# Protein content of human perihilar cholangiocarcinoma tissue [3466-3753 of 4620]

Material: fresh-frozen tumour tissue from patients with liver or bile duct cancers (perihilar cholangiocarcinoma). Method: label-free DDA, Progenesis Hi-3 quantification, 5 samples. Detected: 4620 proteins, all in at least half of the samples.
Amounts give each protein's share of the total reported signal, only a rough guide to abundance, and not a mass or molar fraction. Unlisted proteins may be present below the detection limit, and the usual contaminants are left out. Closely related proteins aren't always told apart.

DNA-directed RNA polymerase II subunit RPB3 (POLR2C): 6.8 ppm; Chromobox protein homolog 5 (CBX5): 6.8 ppm; Integrin alpha-IIb (ITGA2B): 6.8 ppm; Integrin alpha-7 (ITGA7): 6.8 ppm; Transmembrane channel-like protein 5 (TMC5): 6.8 ppm; Disheveled-associated activator of morphogenesis 1 (DAAM1): 6.8 ppm; Metalloreductase STEAP2 (STEAP2): 6.8 ppm; TRIO and F-actin-binding protein (TRIOBP): 6.8 ppm; Integrin alpha-4 (ITGA4): 6.8 ppm; Chromobox protein homolog 1 (CBX1): 6.8 ppm; Prostasin (PRSS8): 6.7 ppm; Exocyst complex component 8 (EXOC8): 6.7 ppm; Insulin-degrading enzyme (IDE): 6.7 ppm; Protein cornichon homolog 4 (CNIH4): 6.7 ppm; Small glutamine-rich tetratricopeptide repeat-containing protein alpha (SGTA): 6.7 ppm; CMP-N-acetylneuraminate-beta-galactosamide-alpha-2,3-sialyltransferase 4 (ST3GAL4): 6.7 ppm; Protein transport protein Sec24B (SEC24B): 6.7 ppm; Phenylalanine-4-hydroxylase (PAH): 6.7 ppm; EGF-containing fibulin-like extracellular matrix protein 2 (EFEMP2): 6.7 ppm; Spermatogenesis-associated protein 20 (SPATA20): 6.6 ppm; Envoplakin (EVPL): 6.6 ppm; Putative protein-lysine deacylase ABHD14B (ABHD14B): 6.6 ppm; Keratin, type I cytoskeletal 20 (KRT20): 6.6 ppm; RNA-binding protein 4 (RBM4): 6.6 ppm; Ubiquitin-like protein 4A (UBL4A): 6.6 ppm; Diamine oxidase [copper-containing] (AOC1): 6.6 ppm; RelA-associated inhibitor (PPP1R13L): 6.6 ppm; Vacuolar protein sorting-associated protein 11 homolog (VPS11): 6.6 ppm; Alpha-1,6-mannosylglycoprotein 6-beta-N-acetylglucosaminyltransferase A (MGAT5): 6.6 ppm.
5'-AMP-activated protein kinase subunit beta-2 (PRKAB2): 6.6 ppm; Carboxypeptidase B (CPB1): 6.5 ppm; Aldehyde dehydrogenase family 16 member A1 (ALDH16A1): 6.5 ppm; SH3 domain-containing kinase-binding protein 1 (SH3KBP1): 6.5 ppm; Fatty acyl-CoA reductase 1 (FAR1): 6.5 ppm; Sphingomyelin phosphodiesterase 3 (SMPD3): 6.5 ppm; Exocyst complex component 1 (EXOC1): 6.5 ppm; Interferon regulatory factor 2-binding protein 2 (IRF2BP2): 6.5 ppm; Large ribosomal subunit protein bL34m (MRPL34): 6.5 ppm; Leucine zipper transcription factor-like protein 1 (LZTFL1): 6.5 ppm; Vang-like protein 1 (VANGL1): 6.5 ppm; WD repeat-containing protein 5 (WDR5): 6.4 ppm; 26S proteasome non-ATPase regulatory subunit 10 (PSMD10): 6.4 ppm; Arrestin domain-containing protein 1 (ARRDC1): 6.4 ppm; S-adenosylmethionine synthase isoform type-1 (MAT1A): 6.4 ppm; Ribosomal protein S6 kinase alpha-3 (RPS6KA3): 6.3 ppm; Secernin-1 (SCRN1): 6.3 ppm; Flap endonuclease 1 (FEN1): 6.3 ppm; Elongin-B (ELOB): 6.3 ppm; Ephrin type-A receptor 4 (EPHA4): 6.3 ppm; Influenza virus NS1A-binding protein (IVNS1ABP): 6.3 ppm; Latent-transforming growth factor beta-binding protein 4 (LTBP4): 6.3 ppm; Na(+)/H(+) exchange regulatory cofactor NHE-RF3 (PDZK1): 6.3 ppm; Armadillo repeat-containing X-linked protein 1 (ARMCX1): 6.3 ppm; Integrator complex subunit 7 (INTS7): 6.3 ppm; Glycerol-3-phosphate dehydrogenase 1-like protein (GPD1L): 6.3 ppm; Ras-related protein Rab-23 (RAB23): 6.2 ppm; Leucine-rich repeat and calponin homology domain-containing protein 4 (LRCH4): 6.2 ppm; Sideroflexin-4 (SFXN4): 6.2 ppm.
Ras-responsive element-binding protein 1 (RREB1): 6.2 ppm; Transmembrane protein 177 (TMEM177): 6.2 ppm; KRR1 small subunit processome component homolog (KRR1): 6.2 ppm; Probable proline--tRNA ligase, mitochondrial (PARS2): 6.2 ppm; Protein FAM3A (FAM3A): 6.2 ppm; RNA-binding protein 15 (RBM15): 6.2 ppm; Protein-lysine 6-oxidase (LOX): 6.2 ppm; Probable aminopeptidase NPEPL1 (NPEPL1): 6.1 ppm; Exosome complex component RRP40 (EXOSC3): 6.1 ppm; Glutathione synthetase (GSS): 6.1 ppm; Tensin-3 (TNS3): 6.1 ppm; Lysophospholipase D GDPD1 (GDPD1): 6.1 ppm; Cytosolic purine 5'-nucleotidase (NT5C2): 6.1 ppm; Sushi repeat-containing protein SRPX (SRPX): 6.1 ppm; Cadherin-5 (CDH5): 6.1 ppm; Ubiquitin carboxyl-terminal hydrolase 10 (USP10): 6.1 ppm; Cytochrome P450 2C18 (CYP2C18): 6.1 ppm; Prostaglandin G/H synthase 2 (PTGS2): 6.1 ppm; Enoyl-CoA hydratase domain-containing protein 2, mitochondrial (ECHDC2): 6.1 ppm; MMS19 nucleotide excision repair protein homolog (MMS19): 6.1 ppm; Myelin expression factor 2 (MYEF2): 6.1 ppm; Exonuclease 3'-5' domain-containing protein 2 (EXD2): 6.1 ppm; Conserved oligomeric Golgi complex subunit 6 (COG6): 6 ppm; Toll-like receptor 2 (TLR2): 6 ppm; Phostensin (PPP1R18): 6 ppm; Glycogen [starch] synthase, liver (GYS2): 6 ppm; Testis-expressed protein 10 (TEX10): 5.9 ppm; Splicing factor 3B subunit 5 (SF3B5): 5.9 ppm; [F-actin]-monooxygenase MICAL3 (MICAL3): 5.9 ppm.
MYG1 exonuclease (MYG1): 5.9 ppm; Chondroitin sulfate glucuronyltransferase (CHPF2): 5.9 ppm; Antiviral innate immune response effector IFIT1 (IFIT1): 5.9 ppm; Histone deacetylase 2 (HDAC2): 5.9 ppm; Out at first protein homolog (OAF): 5.9 ppm; NADH dehydrogenase [ubiquinone] 1 alpha subcomplex subunit 1 (NDUFA1): 5.9 ppm; Alpha/beta hydrolase domain-containing protein 17B (ABHD17B): 5.9 ppm; Vesicle-associated membrane protein 4 (VAMP4): 5.9 ppm; NAD-dependent protein deacetylase sirtuin-3, mitochondrial (SIRT3): 5.8 ppm; Zinc finger RNA-binding protein (ZFR): 5.8 ppm; Serine/threonine-protein kinase PRP4 homolog (PRP4K): 5.8 ppm; Leucine zipper protein 1 (LUZP1): 5.8 ppm; Complex I intermediate-associated protein 30, mitochondrial (NDUFAF1): 5.8 ppm; Arf-GAP domain and FG repeat-containing protein 1 (AGFG1): 5.8 ppm; Huntingtin-interacting protein 1-related protein (HIP1R): 5.8 ppm; Plasma alpha-L-fucosidase (FUCA2): 5.8 ppm; Platelet-activating factor acetylhydrolase 2, cytoplasmic (PAFAH2): 5.8 ppm; RUN and FYVE domain-containing protein 1 (RUFY1): 5.8 ppm; Brefeldin A-inhibited guanine nucleotide-exchange protein 1 (ARFGEF1): 5.8 ppm; Mitochondrial intermediate peptidase (MIPEP): 5.8 ppm; Apoptosis regulator Bcl-2 (BCL2): 5.8 ppm; Galectin-8 (LGALS8): 5.7 ppm; Adhesion G-protein coupled receptor G1 (ADGRG1): 5.7 ppm; Growth factor receptor-bound protein 7 (GRB7): 5.7 ppm; Bifunctional coenzyme A synthase (COASY): 5.7 ppm; Neurolysin, mitochondrial (NLN): 5.7 ppm; Protein KRI1 homolog (KRI1): 5.7 ppm; NudC domain-containing protein 3 (NUDCD3): 5.7 ppm; Dolichol kinase (DOLK): 5.7 ppm.
Protein LSM14 homolog A (LSM14A): 5.7 ppm; Protein S100-A12 (S100A12): 5.7 ppm; Calcyclin-binding protein (CACYBP): 5.6 ppm; RNA-binding protein 28 (RBM28): 5.6 ppm; Adaptin ear-binding coat-associated protein 2 (NECAP2): 5.6 ppm; Acidic fibroblast growth factor intracellular-binding protein (FIBP): 5.6 ppm; Thymidylate kinase (DTYMK): 5.6 ppm; WD repeat-containing protein 3 (WDR3): 5.6 ppm; Alpha-mannosidase 2x (MAN2A2): 5.6 ppm; Haloacid dehalogenase-like hydrolase domain-containing protein 2 (HDHD2): 5.6 ppm; Rho GTPase-activating protein 17 (ARHGAP17): 5.6 ppm; Calcium-independent phospholipase A2-gamma (PNPLA8): 5.6 ppm; Acyl-coenzyme A thioesterase 2, mitochondrial (ACOT2): 5.6 ppm; Acyl-coenzyme A synthetase ACSM2A, mitochondrial (ACSM2A): 5.6 ppm; Tumor necrosis factor receptor superfamily member 16 (NGFR): 5.5 ppm; Mitochondrial import receptor subunit TOM5 homolog (TOMM5): 5.5 ppm; Early endosome antigen 1 (EEA1): 5.5 ppm; Cytochrome P450 1B1 (CYP1B1): 5.5 ppm; E3 ubiquitin-protein ligase RNF149 (RNF149): 5.5 ppm; Sialoadhesin (SIGLEC1): 5.5 ppm; Bile salt-activated lipase (CEL): 5.5 ppm; Small ribosomal subunit protein uS11m (MRPS11): 5.5 ppm; Probable ATP-dependent RNA helicase DDX56 (DDX56): 5.5 ppm; Small ribosomal subunit protein bS16m (MRPS16): 5.5 ppm; Nucleolar complex protein 2 homolog (NOC2L): 5.5 ppm; Cystic fibrosis transmembrane conductance regulator (CFTR): 5.5 ppm; Protein-arginine deiminase type-4 (PADI4): 5.5 ppm; Arf-GAP with coiled-coil, ANK repeat and PH domain-containing protein 2 (ACAP2): 5.5 ppm; DNA-directed RNA polymerase II subunit RPB1 (POLR2A): 5.5 ppm.
Protein phosphatase Slingshot homolog 3 (SSH3): 5.5 ppm; PRKC apoptosis WT1 regulator protein (PAWR): 5.5 ppm; Mitochondrial potassium channel (CCDC51): 5.5 ppm; Exportin-7 (XPO7): 5.5 ppm; Hepatocyte nuclear factor 4-alpha (HNF4A): 5.4 ppm; MOB kinase activator 1B (MOB1B): 5.4 ppm; HEAT repeat-containing protein 1 (HEATR1): 5.4 ppm; 5-oxoprolinase (OPLAH): 5.4 ppm; Transcriptional enhancer factor TEF-1 (TEAD1): 5.4 ppm; RNA-binding protein 12B (RBM12B): 5.4 ppm; Ankyrin-1 (ANK1): 5.4 ppm; BAG family molecular chaperone regulator 3 (BAG3): 5.4 ppm; Inositol 1,4,5-trisphosphate receptor-interacting protein (ITPRIP): 5.4 ppm; Transmembrane protein 161A (TMEM161A): 5.4 ppm; Serine/threonine-protein phosphatase 6 regulatory ankyrin repeat subunit B (ANKRD44): 5.4 ppm; Dimethyladenosine transferase (DIMT1): 5.4 ppm; Nuclear pore complex protein Nup107 (NUP107): 5.3 ppm; NudC domain-containing protein 1 (NUDCD1): 5.3 ppm; RRP12-like protein (RRP12): 5.3 ppm; Serine/threonine-protein phosphatase 4 regulatory subunit 1 (PPP4R1): 5.3 ppm; SAP30-binding protein (SAP30BP): 5.3 ppm; Myosin-14 (MYH14): 5.3 ppm; Transmembrane protein 62 (TMEM62): 5.3 ppm; Protein enabled homolog (ENAH): 5.3 ppm; COP9 signalosome complex subunit 5 (COPS5): 5.3 ppm; DNA-directed RNA polymerase II subunit RPB2 (POLR2B): 5.3 ppm; Telomeric repeat-binding factor 2-interacting protein 1 (TERF2IP): 5.3 ppm; Rho guanine nucleotide exchange factor 12 (ARHGEF12): 5.3 ppm; Threonine--tRNA ligase, mitochondrial (TARS2): 5.3 ppm.
Uncharacterized protein C6orf47 (C6orf47): 5.3 ppm; Differentially expressed in FDCP 6 homolog (DEF6): 5.3 ppm; Plasma membrane ascorbate-dependent reductase CYBRD1 (CYBRD1): 5.3 ppm; NADH dehydrogenase [ubiquinone] 1 subunit C2 (NDUFC2): 5.3 ppm; Dolichol phosphate-mannose biosynthesis regulatory protein (DPM2): 5.2 ppm; Haloacid dehalogenase-like hydrolase domain-containing 5 (HDHD5): 5.2 ppm; Torsin-2A (TOR2A): 5.2 ppm; Acetyl-CoA acetyltransferase, cytosolic (ACAT2): 5.2 ppm; Active breakpoint cluster region-related protein (ABR): 5.2 ppm; Serine/threonine-protein kinase TBK1 (TBK1): 5.1 ppm; Solute carrier family 25 member 32 (SLC25A32): 5.1 ppm; Protein-tyrosine sulfotransferase 1 (TPST1): 5.1 ppm; RNA-binding protein with multiple splicing (RBPMS): 5.1 ppm; Integrin alpha-9 (ITGA9): 5.1 ppm; Protein polybromo-1 (PBRM1): 5.1 ppm; Complement C2 (C2): 5.1 ppm; Spectrin beta chain, erythrocytic (SPTB): 5.1 ppm; Plexin-B1 (PLXNB1): 5.1 ppm; Protein-L-histidine N-pros-methyltransferase (METTL9): 5.1 ppm; ATP-dependent 6-phosphofructokinase, muscle type (PFKM): 5.1 ppm; Nucleoporin NUP35 (NUP35): 5.1 ppm; [F-actin]-monooxygenase MICAL1 (MICAL1): 5.1 ppm; SUMO-activating enzyme subunit 1 (SAE1): 5.1 ppm; Peroxisomal membrane protein 4 (PXMP4): 5 ppm; Protein MAK16 homolog (MAK16): 5 ppm; Hydroxyproline dehydrogenase (PRODH2): 5 ppm; Solute carrier family 66 member 2 (SLC66A2): 5 ppm; Ubiquitin-like modifier-activating enzyme 7 (UBA7): 5 ppm; Transforming growth factor beta activator LRRC32 (LRRC32): 5 ppm.
CD2 antigen cytoplasmic tail-binding protein 2 (CD2BP2): 5 ppm; Tyrosine-protein phosphatase non-receptor type 23 (PTPN23): 4.9 ppm; Solute carrier organic anion transporter family member 1B1 (SLCO1B1): 4.9 ppm; Ataxin-10 (ATXN10): 4.9 ppm; Ran-binding protein 6 (RANBP6): 4.9 ppm; Cysteine and glycine-rich protein 2 (CSRP2): 4.9 ppm; Malonate--CoA ligase ACSF3, mitochondrial (ACSF3): 4.9 ppm; Protein MON2 homolog (MON2): 4.9 ppm; Phosphomevalonate kinase (PMVK): 4.9 ppm; von Willebrand factor A domain-containing protein 5A (VWA5A): 4.9 ppm; Transmembrane protein 163 (TMEM163): 4.9 ppm; Solute carrier organic anion transporter family member 2B1 (SLCO2B1): 4.9 ppm; GMP synthase [glutamine-hydrolyzing] (GMPS): 4.9 ppm; Glutamine synthetase (GLUL): 4.8 ppm; SR-related and CTD-associated factor 4 (SCAF4): 4.8 ppm; GTP-binding protein 4 (GTPBP4): 4.8 ppm; Transmembrane prolyl 4-hydroxylase (P4HTM): 4.8 ppm; Serine/threonine-protein phosphatase 6 regulatory subunit 3 (PPP6R3): 4.8 ppm; WD repeat-containing protein 75 (WDR75): 4.8 ppm; E3 ubiquitin-protein ligase AMFR (AMFR): 4.8 ppm; THO complex subunit 5 (THOC5): 4.8 ppm; Transportin-2 (TNPO2): 4.8 ppm; Mitoguardin 1 (MIGA1): 4.8 ppm; AP-1 complex subunit gamma-like 2 (AP1G2): 4.8 ppm; Transmembrane and ubiquitin-like domain-containing protein 1 (TMUB1): 4.8 ppm; Paxillin (PXN): 4.8 ppm; Amino acid transporter heavy chain SLC3A1 (SLC3A1): 4.8 ppm; WD repeat-containing protein 37 (WDR37): 4.7 ppm; CCA tRNA nucleotidyltransferase 1, mitochondrial (TRNT1): 4.7 ppm.
Microfibrillar-associated protein 1 (MFAP1): 4.7 ppm; Bromodomain-containing protein 3 (BRD3): 4.7 ppm; Polyhomeotic-like protein 2 (PHC2): 4.7 ppm; Gamma-tubulin complex component 2 (TUBGCP2): 4.7 ppm; Nuclear factor NF-kappa-B p100 subunit (NFKB2): 4.7 ppm; Nuclear inhibitor of protein phosphatase 1 (PPP1R8): 4.7 ppm; Peroxisomal targeting signal 1 receptor (PEX5): 4.7 ppm; 2',5'-phosphodiesterase 12 (PDE12): 4.7 ppm; Protein farnesyltransferase/geranylgeranyltransferase type-1 subunit alpha (FNTA): 4.7 ppm; ARF GTPase-activating protein GIT1 (GIT1): 4.7 ppm; Rho guanine nucleotide exchange factor 7 (ARHGEF7): 4.7 ppm; Extracellular sulfatase Sulf-1 (SULF1): 4.7 ppm; Leucine-rich repeat-containing protein 25 (LRRC25): 4.7 ppm; N-myc-interactor (NMI): 4.7 ppm; Cleavage and polyadenylation specificity factor subunit 3 (CPSF3): 4.7 ppm; Dual specificity protein phosphatase 23 (DUSP23): 4.7 ppm; Pancreatic alpha-amylase (AMY2A): 4.7 ppm; Gasdermin-B (GSDMB): 4.7 ppm; Tyrosine-protein kinase Lck (LCK): 4.6 ppm; FAD synthase (FLAD1): 4.6 ppm; T-cell surface glycoprotein CD4 (CD4): 4.6 ppm; Selenocysteine lyase (SCLY): 4.6 ppm; GRIP1-associated protein 1 (GRIPAP1): 4.6 ppm; Signal transducing adapter molecule 1 (STAM): 4.6 ppm; Neprilysin (MME): 4.6 ppm; Glucosamine-6-phosphate deaminase 1 (GNPDA1): 4.6 ppm; High mobility group protein B3 (HMGB3): 4.6 ppm; Acyl-CoA 6-desaturase (FADS2): 4.6 ppm; Cytochrome b (MT-CYB): 4.6 ppm.
Galactosylceramide sulfotransferase (GAL3ST1): 4.6 ppm; Protein IWS1 homolog (IWS1): 4.5 ppm; Beta-catenin-like protein 1 (CTNNBL1): 4.5 ppm; Gem-associated protein 5 (GEMIN5): 4.5 ppm; GPI ethanolamine phosphate transferase 1 (PIGN): 4.5 ppm; SWI/SNF-related matrix-associated actin-dependent regulator of chromatin subfamily E member 1 (SMARCE1): 4.5 ppm; Actin filament-associated protein 1 (AFAP1): 4.5 ppm; Testis-expressed protein 2 (TEX2): 4.5 ppm; Dimethylglycine dehydrogenase, mitochondrial (DMGDH): 4.5 ppm; Selenoprotein N (SELENON): 4.5 ppm; Tubulin-specific chaperone D (TBCD): 4.5 ppm; 2-aminomuconic semialdehyde dehydrogenase (ALDH8A1): 4.5 ppm; Ubiquitin-like protein ISG15 (ISG15): 4.4 ppm; Protein RRP5 homolog (PDCD11): 4.4 ppm; Methylmalonic aciduria type A protein, mitochondrial (MMAA): 4.4 ppm; Protein phosphatase 1G (PPM1G): 4.4 ppm; Cell surface A33 antigen (GPA33): 4.4 ppm; Abl interactor 1 (ABI1): 4.4 ppm; Dual oxidase 2 (DUOX2): 4.4 ppm; Monoacylglycerol lipase ABHD6 (ABHD6): 4.4 ppm; Ena/VASP-like protein (EVL): 4.4 ppm; Antiviral innate immune response receptor RIG-I (RIGI): 4.4 ppm; Insulin-like growth factor 2 mRNA-binding protein 1 (IGF2BP1): 4.4 ppm; Pre-mRNA-splicing factor RBM22 (RBM22): 4.3 ppm; Uveal autoantigen with coiled-coil domains and ankyrin repeats (UACA): 4.3 ppm; Set1/Ash2 histone methyltransferase complex subunit ASH2 (ASH2L): 4.3 ppm; ATP-dependent RNA helicase DHX8 (DHX8): 4.3 ppm.